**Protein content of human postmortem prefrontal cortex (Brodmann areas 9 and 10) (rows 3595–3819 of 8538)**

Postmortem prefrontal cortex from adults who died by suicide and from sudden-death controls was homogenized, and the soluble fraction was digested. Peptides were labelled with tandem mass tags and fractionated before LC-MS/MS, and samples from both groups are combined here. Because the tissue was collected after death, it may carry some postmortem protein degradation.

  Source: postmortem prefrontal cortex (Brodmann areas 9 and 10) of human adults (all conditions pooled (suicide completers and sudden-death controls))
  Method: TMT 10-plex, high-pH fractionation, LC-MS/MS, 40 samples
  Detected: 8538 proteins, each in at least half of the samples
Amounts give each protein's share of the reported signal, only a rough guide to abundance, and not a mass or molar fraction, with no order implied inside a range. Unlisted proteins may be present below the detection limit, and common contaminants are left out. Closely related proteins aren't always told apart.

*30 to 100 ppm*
Alpha-1B-glycoprotein (A1BG) [P04217]; Cholesterol transporter ABCA5 (ABCA5) [Q8WWZ7]; ATP-binding cassette sub-family B member 6 (ABCB6) [Q9NP58]; Broad substrate specificity ATP-binding cassette transporter ABCG2 (ABCG2) [Q9UNQ0]; Putative protein-lysine deacylase ABHD14B (ABHD14B) [Q96IU4]; Alpha/beta hydrolase domain-containing protein 17B (ABHD17B) [Q5VST6]; Hydroxyacid-oxoacid transhydrogenase, mitochondrial (ADHFE1) [Q8IWW8]; Adenosine kinase (ADK) [P55263]; Adenylosuccinate lyase (ADSL) [P30566]; Alpha-2-HS-glycoprotein (AHSG) [C9JV77]; Allograft inflammatory factor 1-like (AIF1L) [Q9BQI0]; RAC-alpha serine/threonine-protein kinase (AKT1) [P31749]; Alpha-1,3/1,6-mannosyltransferase ALG2 (ALG2) [Q9H553]; AP-1 complex subunit sigma-1A (AP1S1) [P61966]; ADP-ribosylation factor 4 (ARF4) [P18085]; Rho guanine nucleotide exchange factor 17 (ARHGEF17) [Q96PE2]; E3 ubiquitin-protein ligase ARIH1 (ARIH1) [Q9Y4X5]; Actin-related protein 2/3 complex subunit 5-like protein (ARPC5L) [Q9BPX5]; Autophagy-related protein 2 homolog A (ATG2A) [Q2TAZ0]; Polyamine-transporting ATPase 13A2 (ATP13A2) [Q9NQ11]; ATP synthase mitochondrial F1 complex assembly factor 1 (ATPAF1) [I3L448]; Beta-1,4-glucuronyltransferase 1 (B4GAT1) [O43505]; Baculoviral IAP repeat-containing protein 2 (BIRC2) [Q13490]; BLOC-1-related complex subunit 5 (BORCS5) [Q969J3]; BMP/retinoic acid-inducible neural-specific protein 1 (BRINP1) [O60477]; UPF0696 protein C11orf68 (C11orf68) [Q9H3H3]; Uncharacterized protein C6orf136 (C6orf136) [Q5SQH8]; Carbonic anhydrase 14 (CA14) [Q9ULX7].
Voltage-dependent L-type calcium channel subunit alpha-1C (CACNA1C) [Q13936]; Voltage-dependent L-type calcium channel subunit beta-3 (CACNB3) [P54284]; Calcium/calmodulin-dependent protein kinase type 1G (CAMK1G) [Q96NX5]; Guided entry of tail-anchored proteins factor CAMLG (CAMLG) [P49069]; Voltage-dependent calcium channel beta subunit-associated regulatory protein (CBARP) [Q8N350]; Cysteine conjugate-beta lyase cytoplasmic (Glutamine transaminase K, kyneurenine aminotransferase), isoform CRA_b (CCBL1) [B7Z4W5]; Membrane cofactor protein (CD46) [P15529]; CD99 antigen-like protein 2 (CD99L2) [Q8TCZ2]; Cell division cycle protein 23 homolog (CDC23) [Q9UJX2]; Hsp90 co-chaperone Cdc37-like 1 (CDC37L1) [Q7L3B6]; Cadherin-18 (CDH18) [Q13634]; CDP-diacylglycerol--inositol 3-phosphatidyltransferase (CDIPT) [O14735]; Cyclin-dependent kinase 11B (CDK11B) [P21127]; Cyclin-dependent kinase 16 (CDK16) [Q00536]; Centrosomal protein of 41 kDa (CEP41) [Q9BYV8]; Beta-chimaerin (CHN2) [P52757]; ATP-dependent Clp protease proteolytic subunit, mitochondrial (CLPP) [Q16740]; CKLF-like MARVEL transmembrane domain-containing protein 4 (CMTM4) [Q8IZR5]; Conserved oligomeric Golgi complex subunit 6 (COG6) [Q9Y2V7]; NADPH-dependent 3-demethoxyubiquinone 3-hydroxylase, mitochondrial (COQ7) [Q99807]; Atypical kinase COQ8A, mitochondrial (COQ8A) [Q8NI60]; Carbamoyl-phosphate synthase [ammonia], mitochondrial (CPS1) [P31327]; Protein disulfide isomerase CRELD1 (CRELD1) [Q96HD1]; Cystathionine gamma-lyase (CTH) [P32929]; Homeobox protein cut-like 1 (CUX1) [P39880]; Cytochrome b5 type B (CYB5B) [O43169]; Cytochrome P450 4X1 (CYP4X1) [Q8N118]; Dynactin subunit 5 (DCTN5) [Q9BTE1].
Peroxisomal 2,4-dienoyl-CoA reductase [(3E)-enoyl-CoA-producing] (DECR2) [Q9NUI1]; DENN domain-containing protein 5B (DENND5B) [G3V1S3]; Desmin (DES) [P17661]; DNA fragmentation factor subunit alpha (DFFA) [O00273]; Dehydrogenase/reductase SDR family member 11 (DHRS11) [Q6UWP2]; ATP-dependent DNA/RNA helicase DHX36 (DHX36) [Q9H2U1]; DnaJ (Hsp40) homolog, subfamily B, member 12, isoform CRA_c (DNAJB12) [J3KPS0]; DnaJ homolog subfamily C member 12 (DNAJC12) [Q9UKB3]; Dedicator of cytokinesis protein 5 (DOCK5) [Q9H7D0]; Cytoplasmic dynein 2 heavy chain 1 (DYNC2H1) [Q8NCM8]; Evolutionarily conserved signaling intermediate in Toll pathway, mitochondrial (ECSIT) [Q9BQ95]; Translation initiation factor eIF2B subunit beta (EIF2B2) [P49770]; ER membrane protein complex subunit 8 (EMC8) [O43402]; Exocyst complex component 6 (EXOC6) [Q8TAG9]; Protein FAM177A1 (FAM177A1) [Q8N128]; F-box/LRR-repeat protein 18 (FBXL18) [Q96ME1]; Bis(5'-adenosyl)-triphosphatase (FHIT) [P49789]; Fibronectin type-III domain-containing protein 3A (FNDC3A) [Q9Y2H6]; FXYD domain-containing ion transport regulator 7 (FXYD7) [K7EKU3]; GDNF family receptor alpha-2 (GFRA2) [O00451]; Glutaredoxin-related protein 5, mitochondrial (GLRX5) [Q86SX6]; Cytokine-like nuclear factor N-PAC (GLYR1) [Q49A26]; Mannose-1-phosphate guanylyltransferase regulatory subunit alpha (GMPPA) [Q96IJ6]; Glucosamine-6-phosphate deaminase 2 (GNPDA2) [Q8TDQ7]; G-protein coupled receptor 37-like 1 (GPR37L1) [O60883]; G protein-coupled receptor kinase 6 (GRK6) [P43250]; Histone H1.5 (H1-5) [P16401]; 40S ribosomal protein S15a (H3BN98).
Hydroxyacylglutathione hydrolase-like protein (HAGHL) [Q6PII5]; Histone deacetylase 4 (HDAC4) [P56524]; Homer protein homolog 3 (HOMER3) [Q9NSC5]; Isoamyl acetate-hydrolyzing esterase 1 homolog (IAH1) [Q2TAA2]; Intraflagellar transport protein 122 homolog (IFT122) [Q9HBG6]; Isochorismatase domain-containing protein 2 (ISOC2) [Q96AB3]; T-cell immunomodulatory protein (ITFG1) [Q8TB96]; Integral membrane protein 2C (ITM2C) [Q9NQX7]; Junctional adhesion molecule B (JAM2) [P57087]; Junctional adhesion molecule C (JAM3) [Q9BX67]; Junction plakoglobin (JUP) [P14923]; Voltage-gated potassium channel subunit beta-1 (KCNAB1) [Q14722]; Kininogen-1 (KNG1) [P01042]; Krev interaction trapped protein 1 (KRIT1) [O00522]; Ragulator complex protein LAMTOR1 (LAMTOR1) [Q6IAA8]; La-related protein 7 (LARP7) [Q4G0J3]; LETM1 domain-containing protein 1 (LETMD1) [Q6P1Q0]; Leucine-rich repeat and fibronectin type-III domain-containing protein 5 (LRFN5) [Q96NI6]; Leucine-rich repeats and immunoglobulin-like domains protein 1 (LRIG1) [Q96JA1]; Luc7-like protein 3 (LUC7L3) [O95232]; Acyl-protein thioesterase 2 (LYPLA2) [O95372]; Mitotic spindle assembly checkpoint protein MAD1 (MAD1L1) [Q9Y6D9]; Macrophage erythroblast attacher (MAEA) [E7ESC7]; Alpha-mannosidase 2C1 (MAN2C1) [Q9NTJ4]; Target of rapamycin complex 2 subunit MAPKAP1 (MAPKAP1) [Q9BPZ7]; Malonyl-CoA-acyl carrier protein transacylase, mitochondrial (MCAT) [Q8IVS2]; Midasin (MDN1) [Q9NU22]; Methyltransferase-like 26 (METTL26) [Q96S19].
Protein MIX23 (MIX23) [Q4VC31]; MAGUK p55 subfamily member 3 (MPP3) [D3DX46]; Methylthioribose-1-phosphate isomerase (MRI1) [Q9BV20]; Large ribosomal subunit protein mL46 (MRPL46) [Q9H2W6]; Large ribosomal subunit protein mL62 (MRPL58) [Q14197]; 28S ribosomal protein S7, mitochondrial (MRPS7) [J3QLS3]; DNA mismatch repair protein Msh2 (MSH2) [P43246]; Mitochondrial amidoxime-reducing component 1 (MTARC1) [Q5VT66]; Interferon-induced GTP-binding protein Mx1 (MX1) [P20591]; Myeloid-associated differentiation marker (MYADM) [Q96S97]; RNA cytidine acetyltransferase (NAT10) [Q9H0A0]; NADH dehydrogenase [ubiquinone] 1 alpha subcomplex assembly factor 3 (NDUFAF3) [Q9BU61]; Arginine-hydroxylase NDUFAF5, mitochondrial (NDUFAF5) [Q5TEU4]; Protein kinase C-binding protein NELL2 (NELL2) [Q99435]; Protein Niban 2 (NIBAN2) [Q96TA1]; Nicotinamide/nicotinic acid mononucleotide adenylyltransferase 3 (NMNAT3) [Q96T66]; Cancer-related nucleoside-triphosphatase (NTPCR) [Q9BSD7]; Nucleoporin p54 (NUP54) [Q7Z3B4]; Protein odr-4 homolog (ODR4) [Q5SWX8]; Opalin (OPALIN) [Q96PE5]; Oxysterol-binding protein-related protein 9 (OSBPL9) [Q96SU4]; tRNA N6-adenosine threonylcarbamoyltransferase (OSGEP) [Q9NPF4]; Osteoclast-stimulating factor 1 (OSTF1) [Q92882]; Probable proline--tRNA ligase, mitochondrial (PARS2) [Q7L3T8]; Protein PBDC1 (PBDC1) [Q9BVG4]; Protocadherin-8 (PCDH8) [O95206]; Programmed cell death protein 6 (PDCD6) [O75340]; PDZ and LIM domain protein 5 (PDLIM5) [Q96HC4].
PDZ domain-containing protein 8 (PDZD8) [Q8NEN9]; HCG2044781 (PEDS1-UBE2V1) [I3L0A0]; Peroxisomal ATPase PEX1 (PEX1) [O43933]; 1-phosphatidylinositol 3-phosphate 5-kinase (PIKFYVE) [Q9Y2I7]; Serine/threonine-protein kinase N1 (PKN1) [Q16512]; Purine nucleoside phosphorylase (PNP) [P00491]; Phosphopantothenate--cysteine ligase (PPCS) [Q9HAB8]; Protein phosphatase 1L (PPM1L) [Q5SGD2]; Serine/threonine-protein phosphatase PP1-alpha catalytic subunit (PPP1CA) [P62136]; Apoptosis-stimulating of p53 protein 1 (PPP1R13B) [Q96KQ4]; Protein phosphatase 1 regulatory inhibitor subunit 16B (PPP1R16B) [Q96T49]; Lysosomal Pro-X carboxypeptidase (PRCP) [P42785]; cGMP-dependent protein kinase 2 (PRKG2) [Q13237]; Protein arginine N-methyltransferase 8 (PRMT8) [Q9NR22]; Phosphoribosyl pyrophosphate synthase-associated protein 1 (PRPSAP1) [Q14558]; Proteasome subunit beta type-3 (PSMB3) [P49720]; 26S proteasome non-ATPase regulatory subunit 10 (PSMD10) [O75832]; Polypyrimidine tract-binding protein 1 (PTBP1) [P26599]; Pleiotrophin (PTN) [P21246]; Ras-related protein Rab-13 (RAB13) [P51153]; Ras-related protein Rab-3D (RAB3D) [O95716]; Ras-related protein Rab-9A (RAB9A) [P51151]; Rab-like protein 2A (RABL2A) [Q9UBK7]; Ras-related C3 botulinum toxin substrate 3 (RAC3) [P60763]; Ran-binding protein 9 (RANBP9) [Q96S59]; Ras-related protein Rap-2c (RAP2C) [Q9Y3L5]; Splicing factor 45 (RBM17) [Q96I25]; Pre-mRNA-splicing factor RBM22 (RBM22) [Q9NW64].
Calcipressin-2 (RCAN2) [Q14206]; CapZ-interacting protein (RCSD1) [Q6JBY9]; Oligoribonuclease, mitochondrial (REXO2) [Q9Y3B8]; RING finger protein 141 (RNF141) [Q8WVD5]; Large ribosomal subunit protein uL15 (RPL27A) [P46776]; Small ribosomal subunit protein eS26 (RPS26) [P62854]; Protein SCO2 homolog, mitochondrial (SCO2) [O43819]; Semaphorin-4A (SEMA4A) [Q9H3S1]; Serine incorporator 1 (SERINC1) [Q9NRX5]; Serine incorporator 3 (SERINC3) [Q13530]; Splicing factor 1 (SF1) [Q15637]; SH2 domain-containing protein 3C (SH2D3C) [Q8N5H7]; E3 ubiquitin-protein ligase SH3RF1 (SH3RF1) [Q7Z6J0]; Shiftless antiviral inhibitor of ribosomal frameshifting protein (SHFL) [Q9NUL5]; Mitochondrial dicarboxylate carrier (SLC25A10) [Q9UBX3]; Mitochondrial outer membrane protein SLC25A46 (SLC25A46) [Q96AG3]; SLIT and NTRK-like protein 5 (SLITRK5) [O94991]; Mothers against decapentaplegic homolog 4 (SMAD4) [Q13485]; Synaptosomal-associated protein 47 (SNAP47) [Q5SQN1]; Sorting nexin-7 (SNX7) [Q9UNH6]; SPATS2-like protein (SPATS2L) [Q9NUQ6]; Serine palmitoyltransferase 1 (SPTLC1) [O15269]; Serine racemase (SRR) [Q9GZT4]; Serine/arginine repetitive matrix protein 1 (SRRM1) [A9Z1X7]; Translocon-associated protein subunit gamma (SSR3) [Q9UNL2]; Serine/threonine-protein kinase 25 (STK25) [O00506]; Dolichyl-diphosphooligosaccharide--protein glycosyltransferase subunit STT3B (STT3B) [Q8TCJ2]; Syntaxin-18 (STX18) [Q9P2W9].
Syntaxin-8 (STX8) [Q9UNK0]; Nesprin-2 (SYNE2) [Q8WXH0]; Translational activator of cytochrome c oxidase 1 (TACO1) [Q9BSH4]; TBC1 domain family member 13 (TBC1D13) [Q9NVG8]; TBC1 domain family member 23 (TBC1D23) [Q9NUY8]; TRPM8 channel-associated factor 1 (TCAF1) [Q9Y4C2]; Thrombospondin-1 (THBS1) [P07996]; Thrombospondin type-1 domain-containing protein 7A (THSD7A) [A0A087WY08]; Rho guanine nucleotide exchange factor TIAM2 (TIAM2) [Q8IVF5]; Fructose-2,6-bisphosphatase TIGAR (TIGAR) [Q9NQ88]; Calcium load-activated calcium channel (TMCO1) [Q9UM00]; Protein TMED8 (TMED8) [Q6PL24]; Transmembrane protein 205 (TMEM205) [Q6UW68]; Mitochondrial import receptor subunit TOM40B (TOMM40L) [Q969M1]; Tropomyosin beta chain (TPM2) [P07951]; Gamma-tubulin complex component 2 (TUBGCP2) [Q9BSJ2]; Non-receptor tyrosine-protein kinase TYK2 (TYK2) [P29597]; RING finger protein unkempt homolog (UNK) [Q9C0B0]; Regulator of nonsense transcripts 3B (UPF3B) [Q9BZI7]; Ubiquitin carboxyl-terminal hydrolase 48 (USP48) [Q86UV5]; Vacuolar protein-sorting-associated protein 25 (VPS25) [Q9BRG1]; Tryptophan--tRNA ligase, mitochondrial (WARS2) [Q9UGM6]; Actin-binding protein WASF2 (WASF2) [Q9Y6W5]; WD repeat domain phosphoinositide-interacting protein 4 (WDR45) [Q9Y484]; ATPase WRNIP1 (WRNIP1) [Q96S55]; NEDD4-like E3 ubiquitin-protein ligase WWP2 (WWP2) [O00308]; Exportin-T (XPOT) [O43592]; Zinc finger CCCH domain-containing protein 7B (ZC3H7B) [Q9UGR2].
Zinc finger FYVE domain-containing protein 21 (ZFYVE21) [Q9BQ24].